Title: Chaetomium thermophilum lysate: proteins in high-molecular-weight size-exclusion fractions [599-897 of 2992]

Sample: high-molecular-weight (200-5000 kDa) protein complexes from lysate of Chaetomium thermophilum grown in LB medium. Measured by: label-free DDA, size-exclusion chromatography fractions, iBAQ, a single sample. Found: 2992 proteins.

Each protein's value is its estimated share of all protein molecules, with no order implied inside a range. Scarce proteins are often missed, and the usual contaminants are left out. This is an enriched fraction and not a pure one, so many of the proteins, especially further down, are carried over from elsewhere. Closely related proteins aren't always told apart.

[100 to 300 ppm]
Symbol	Protein
ADK1	Adenylate kinase
CTHT_0000630	Tryptophan synthase
CTHT_0000890	Small-subunit processome Utp12 domain-containing protein
CTHT_0002080	DNA-directed RNA polymerase subunit beta
CTHT_0002370	Vacuolar protein sorting-associated protein 29
CTHT_0002400	Exportin-1 C-terminal domain-containing protein
CTHT_0002960	DNA-directed RNA polymerase subunit
CTHT_0003190	Actin cytoskeleton-regulatory complex protein SLA1
CTHT_0003570	LSM complex subunit LSm2
CTHT_0003700	L-lactate dehydrogenase (cytochrome)
CTHT_0003770	Glutamine synthetase
CTHT_0004080	Putative transporter protein
CTHT_0004420	Acetyl-coenzyme A synthetase
CTHT_0004430	Putative kinesin family protein
CTHT_0004450	UNC-45/Cro1/She4 central domain-containing protein
CTHT_0004500	Uncharacterized protein
CTHT_0004820	Brix domain-containing protein
CTHT_0004980	LIM-domain binding protein-domain-containing protein
CTHT_0005040	Calponin-homology (CH) domain-containing protein
CTHT_0005230	Uncharacterized protein
CTHT_0005410	Uncharacterized protein
CTHT_0005540	Actin-related protein 2/3 complex subunit 5
CTHT_0006180	GYF domain-containing protein
CTHT_0006190	Putative ubiquitin fusion degradation protein
CTHT_0006740	F-box domain-containing protein
CTHT_0007250	DNA-directed RNA polymerase III subunit RPC3
CTHT_0007560	Striatin N-terminal domain-containing protein
CTHT_0008230	VLRF1 domain-containing protein
CTHT_0008820	Intracellular protein transport-like protein
CTHT_0009050	Large ribosomal subunit protein bL21m
CTHT_0009080	Ribosome biogenesis protein NSA2 homolog
CTHT_0009370	Glycine rich nucleic binding domain-containing protein
CTHT_0010980	Putative motor protein
CTHT_0011390	37S ribosomal protein S35, mitochondrial
CTHT_0012580	Putative wiskott-aldrich syndrome protein
CTHT_0012740	ATP-dependent RNA helicase SUB2
CTHT_0013150	RRM domain-containing protein
CTHT_0013160	Putative WD repeat protein
CTHT_0013540	Uncharacterized protein
CTHT_0013780	Replication factor C subunit 5
CTHT_0014000	Putative woronin body protein
CTHT_0014200	Choline kinase-like protein
CTHT_0014340	Pantothenate kinase-like protein
CTHT_0014650	Uncharacterized protein
CTHT_0014780	Putative mitochondrial 40s ribosomal protein
CTHT_0015330	ADP/ATP translocase
CTHT_0015750	Glutamate decarboxylase
CTHT_0016620	ubiquitinyl hydrolase 1
CTHT_0017020	Cleavage and polyadenylation specificity factor subunit 2
CTHT_0018560	Long-chain-alcohol oxidase
CTHT_0018760	MYND-type domain-containing protein
CTHT_0018780	Uncharacterized protein
CTHT_0019130	Oxidoreductase-like protein
CTHT_0019150	AP complex subunit beta
CTHT_0020030	Uncharacterized protein
CTHT_0020790	tRNA (adenine(58)-N(1))-methyltransferase non-catalytic subunit TRM6
CTHT_0022090	Delta(14)-sterol reductase
CTHT_0022690	NADH-cytochrome b5 reductase
CTHT_0023040	Tetratricopeptide repeat protein 1
CTHT_0023150	DNA-directed RNA polymerase-like protein
CTHT_0024450	Mitotic checkpoint regulator, MAD2B-interacting-domain-containing protein
CTHT_0024470	Uncharacterized protein
CTHT_0024930	Conserved oligomeric Golgi complex subunit 2
CTHT_0025050	Pyruvate dehydrogenase complex protein X component, mitochondrial
CTHT_0025600	Ubiquitin ligase activity-like protein
CTHT_0025650	Triosephosphate isomerase
CTHT_0025680	Large ribosomal subunit protein uL10
CTHT_0026050	Uncharacterized protein
CTHT_0026440	Carboxypeptidase
CTHT_0026480	Uncharacterized protein
CTHT_0026990	Uncharacterized protein
CTHT_0027340	Protein yippee-like
CTHT_0027480	Putative pre-mRNA splicing protein
CTHT_0027620	RNA helicase
CTHT_0027640	TBP-associated factor 6
CTHT_0028030	serine--tRNA ligase
CTHT_0028430	Glycogen [starch] synthase
CTHT_0028720	Ubiquitin interaction domain-containing protein
CTHT_0028880	Alb1-domain-containing protein
CTHT_0028950	CBS domain-containing protein
CTHT_0029680	Large ribosomal subunit protein uL29m
CTHT_0030380	V-type proton ATPase subunit F
CTHT_0030880	F-box domain-containing protein
CTHT_0031300	Small glutamine-rich tetratricopeptide repeat-containing protein 2-like protein
CTHT_0031970	Putative pre-mRNA polyadenylation factor
CTHT_0031990	DNA-directed RNA polymerase III subunit
CTHT_0033030	Mob1 family protein
CTHT_0033130	DUF1014-domain-containing protein
CTHT_0033180	Cell division control protein 73 C-terminal domain-containing protein
CTHT_0033240	Large ribosomal subunit protein uL23m
CTHT_0033250	DJ-1/PfpI domain-containing protein
CTHT_0033440	Uncharacterized protein
CTHT_0033700	Methylenetetrahydrofolate reductase-like protein
CTHT_0033890	Vacuolar ATP synthase subunit d-like protein
CTHT_0033900	RRM domain-containing protein
CTHT_0033970	Putative ARF guanine-nucleotide exchange factor
CTHT_0034070	BRO domain-containing protein 1
CTHT_0034470	SAP domain-containing protein
CTHT_0034810	tRNA ligase
CTHT_0035730	Vacuolar protein sorting-associated protein 35
CTHT_0035860	Uncharacterized protein
CTHT_0036510	DNA damage-binding protein 1
CTHT_0037010	WSC domain-containing protein
CTHT_0037840	Vacuolar protein sorting-associated protein 17
CTHT_0038070	Inositol hexakisphosphate and diphosphoinositol-pentakisphosphate kinase
CTHT_0038090	Uncharacterized protein
CTHT_0038480	Phospholipase
CTHT_0038600	Reticulon-like protein
CTHT_0038800	Bromo domain-containing protein
CTHT_0038920	Dynein heavy chain, cytoplasmic
CTHT_0039400	Ribosome biogenesis protein RLP24
CTHT_0041320	Ring finger-like protein
CTHT_0041780	Putative proteasome activator protein
CTHT_0042380	Putative universal stress protein
CTHT_0042910	Tubulin-tyrosine ligase-like protein
CTHT_0043400	NADH-ubiquinone oxidoreductase 30.4 kDa subunit-like protein
CTHT_0043460	Large ribosomal subunit protein uL6m
CTHT_0043630	Putative chaperone binding protein
CTHT_0043990	Mitochondrial Rho GTPase
CTHT_0044250	VHS domain-containing protein
CTHT_0045080	Putative exosome complex protein
CTHT_0045300	DNA-directed RNA polymerase subunit
CTHT_0045960	choline-phosphate cytidylyltransferase
CTHT_0046380	Serine/threonine-protein kinase TOR
CTHT_0047040	U4/U6 snRNA-associated-splicing factor PRP24
CTHT_0047130	Uncharacterized protein
CTHT_0047230	Anaphase-promoting complex subunit 4-like WD40 domain-containing protein
CTHT_0047240	Trafficking protein particle complex subunit BET3
CTHT_0048470	Mitogen-activated protein kinase
CTHT_0048650	Uncharacterized protein
CTHT_0051060	Pre-mRNA splicing factor prp1-like protein
CTHT_0051200	non-specific serine/threonine protein kinase
CTHT_0051760	Replication protein A subunit
CTHT_0051940	Delta-aminolevulinic acid dehydratase
CTHT_0051970	Large ribosomal subunit protein bL17m
CTHT_0052290	Deoxycytidylate deaminase
CTHT_0052410	RNA helicase
CTHT_0052500	inositol-3-phosphate synthase
CTHT_0052920	SCD domain-containing protein
CTHT_0052940	Uncharacterized protein
CTHT_0053400	Glycosyltransferase family 28 N-terminal domain-containing protein
CTHT_0053960	Glyoxal oxidase-like protein
CTHT_0054430	RNA helicase
CTHT_0054520	DNA-directed RNA polymerase subunit beta
CTHT_0054790	Pre-mRNA processing factor 4 (PRP4)-like domain-containing protein
CTHT_0054900	116 kDa u5 small nuclear ribonucleoprotein component-like protein
CTHT_0055020	Actin-related protein 4
CTHT_0055170	Ribosomal protein S8-like protein
CTHT_0056440	Small ribosomal subunit protein uS11m
CTHT_0056830	Uncharacterized protein
CTHT_0056940	Protein phosphatase 1 regulatory subunit 7
CTHT_0057740	ATP synthase subunit gamma
CTHT_0058780	nitric oxide dioxygenase
CTHT_0059090	Tyrosine--tRNA ligase
CTHT_0059400	Putative actin binding protein
CTHT_0060020	Chromosome disjunction protein 3
CTHT_0060280	DUF1750-domain-containing protein
CTHT_0060860	Putative transcription elongation factor
CTHT_0060900	Uncharacterized protein
CTHT_0061290	Serine/threonine-protein phosphatase 2A 56 kDa regulatory subunit
CTHT_0061710	Arsenite translocating ATPase-like protein
CTHT_0061980	RRM domain-containing protein
CTHT_0062110	Putative low-temperature viability protein
CTHT_0062250	Putative exosome 3'->5 protein
CTHT_0062490	RRM domain-containing protein
CTHT_0062880	Mitochondrial import receptor subunit-like protein
CTHT_0062900	U3 small nucleolar ribonucleoprotein protein IMP4
CTHT_0063200	DNA replication licensing factor MCM2
CTHT_0063490	N-acetyltransferase domain-containing protein
CTHT_0065550	Ubiquitin thiolesterase-like protein
CTHT_0065840	Amidophosphoribosyltransferase-like protein
CTHT_0065990	Rab small monomeric GTPase-like protein
CTHT_0066770	M protein repeat protein
CTHT_0067760	Transcription elongation factor SPT4
CTHT_0067870	Small ribosomal subunit protein uS9m
CTHT_0068110	Importin N-terminal domain-containing protein
CTHT_0068190	SAP domain-containing protein
CTHT_0068280	Transcription initiation factor TFIID subunit-like protein
CTHT_0068390	ATP-dependent Clp protease proteolytic subunit
CTHT_0069070	Uncharacterized protein
CTHT_0069900	Uncharacterized protein
CTHT_0070290	DUF2423 domain-containing protein
CTHT_0070720	Putative actin cross-linking protein
CTHT_0070860	Multifunctional tryptophan biosynthesis protein
CTHT_0071970	Secreted protein
CTHT_0073180	CAP-Gly domain-containing protein
DBP2	ATP-dependent RNA helicase DBP2
G0SF39	
MED4	Mediator of RNA polymerase II transcription subunit 4
NUP120	Nucleoporin NUP120
NUP159	Nucleoporin NUP159
NUP192	Nucleoporin NUP192
uba4	Adenylyltransferase and sulfurtransferase uba4

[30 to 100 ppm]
Gene	Protein name
CTHT_0000620	Large ribosomal subunit protein bL28m
CTHT_0002530	Large ribosomal subunit protein uL3m
CTHT_0003460	Transcription initiation factor IIF subunit beta
CTHT_0004030	Mitochondrial division protein 1
CTHT_0004040	Serine-threonine kinase receptor-associated protein
CTHT_0004460	General transcription and DNA repair factor IIH subunit TFB4
CTHT_0004840	Histone deacetylase
CTHT_0004990	Autophagy-related protein
CTHT_0005730	arginyltransferase
CTHT_0005780	RNA helicase
CTHT_0008530	Citrate synthase
CTHT_0008740	Type 1 phosphatases regulator
CTHT_0009170	DNA-directed RNA polymerase subunit
CTHT_0009920	Putative bhlh/zip transcription factor
CTHT_0011590	ARP2/3 complex 20 kDa subunit-like protein
CTHT_0011840	Uncharacterized protein
CTHT_0012160	Putative GTP binding protein
CTHT_0012690	Helicase-like protein
CTHT_0012860	MADS-box domain-containing protein
CTHT_0013330	D-arabinitol dehydrogenase-like protein
CTHT_0014300	Ribosomal RNA-processing protein 43
CTHT_0014800	V-SNARE coiled-coil homology domain-containing protein
CTHT_0015730	LsmAD domain-containing protein
CTHT_0016150	Calcium/calmodulin dependent protein kinase-like protein
CTHT_0018920	C3H1-type domain-containing protein
CTHT_0021740	Large ribosomal subunit protein uL14m
CTHT_0022720	Putative heat shock protein
CTHT_0022920	Uncharacterized protein
CTHT_0023020	mRNA-capping enzyme subunit alpha
CTHT_0023180	Trafficking protein particle complex subunit
CTHT_0023240	Actin cytoskeleton-regulatory complex protein PAN1
CTHT_0023350	non-specific serine/threonine protein kinase
CTHT_0023390	Uncharacterized protein
CTHT_0027760	Ankyrin-repeat containing protein
CTHT_0028080	2-oxoglutarate reductase
CTHT_0028270	Elongator complex protein 5
CTHT_0028810	Signal recognition particle subunit SRP72
CTHT_0030000	Mitochondrial fission 1 protein
CTHT_0030040	Mitochondrial GTPase 2-like protein
CTHT_0030230	F-box domain-containing protein
CTHT_0030960	Mucoidy inhibitor-like protein
CTHT_0031770	Uncharacterized protein
CTHT_0033880	Pre-mRNA-splicing factor SYF1
CTHT_0034530	Mitochondrial division protein 1
CTHT_0035010	Uncharacterized protein
CTHT_0037120	37S ribosomal protein S12-like protein
CTHT_0037140	mRNA decay factor PAT1 domain-containing protein
CTHT_0037900	Putative chromatin structure remodeling complex protein
CTHT_0038270	Putative mRNA transport regulator (Mtr10) protein
CTHT_0040650	Xaa-Pro aminopeptidase
CTHT_0040950	Flavoprotein domain-containing protein
CTHT_0041370	NAD-dependent epimerase/dehydratase domain-containing protein
CTHT_0042300	Class E vacuolar protein-sorting machinery protein HSE1
CTHT_0042390	Small ribosomal subunit protein uS7m
CTHT_0043270	Protein Zds1 C-terminal domain-containing protein
CTHT_0043540	HECT-type E3 ubiquitin transferase
CTHT_0043780	Splicing factor srp2-like protein
CTHT_0046100	Putative poly(A) binding protein
CTHT_0047760	Putative WD repeat protein
CTHT_0048990	UDP-glucose-glycoprotein glucosyltransferase-like protein
CTHT_0050500	Large ribosomal subunit protein bL27m
CTHT_0050990	AP complex subunit sigma
CTHT_0054380	Uncharacterized protein
CTHT_0055390	Zn(2)-C6 fungal-type domain-containing protein
CTHT_0055840	Uncharacterized protein
CTHT_0055990	Ribosome biogenesis protein SLX9
CTHT_0056640	Putative cohesin complex protein
CTHT_0056790	Exoribonuclease phosphorolytic domain-containing protein
CTHT_0056970	Uncharacterized protein
CTHT_0057150	DNA replication licensing factor MCM4
CTHT_0057470	Putative polyadenylation factor
CTHT_0057650	Glucose-6-phosphate 1-dehydrogenase
CTHT_0057890	RRM domain-containing protein
CTHT_0058560	Protein CFT1
CTHT_0058700	Importin N-terminal domain-containing protein
CTHT_0058950	Ribonuclease P-like protein
CTHT_0059710	chitin synthase
CTHT_0060380	GIT Spa2 homology (SHD) domain-containing protein
CTHT_0060560	Urease
CTHT_0061090	cystathionine gamma-lyase
CTHT_0061960	Glycogen synthase kinase 3-like protein
CTHT_0062930	Branched-chain-amino-acid aminotransferase
CTHT_0064280	U1-type domain-containing protein
CTHT_0065480	mevalonate kinase
CTHT_0066230	Uncharacterized protein
CTHT_0066870	Putative 37S ribosomal protein
CTHT_0068670	Uncharacterized protein
CTHT_0069940	RNA recognition motif-containing protein
CTHT_0070100	Putative chromatin binding protein
CTHT_0070270	Uncharacterized protein
CTHT_0071380	Large ribosomal subunit protein uL13m
CTHT_0072210	Small ribosomal subunit protein bS6m
CTHT_0072360	Putative UPF0619 GPI-anchored membrane protein
CTHT_0072650	Protein DOM34 homolog
CTHT_0073420	Sorting nexin-4
CTHT_0073860	L-arabinitol 4-dehydrogenase
CTHT_0074640	Proline dehydrogenase
DIM1	Dimethyladenosine transferase
HT_0057260	Ribosome biogenesis regulatory protein homolog
HT_0061110	Ribosome production factor 2 homolog
MED17	Mediator of RNA polymerase II transcription subunit 17
MTR3	Exosome complex component MTR3
NIC96	Nucleoporin NIC96
NUP152	Nucleoporin NUP152
NUP188	Nucleoporin NUP188
TSR3	18S rRNA aminocarboxypropyltransferase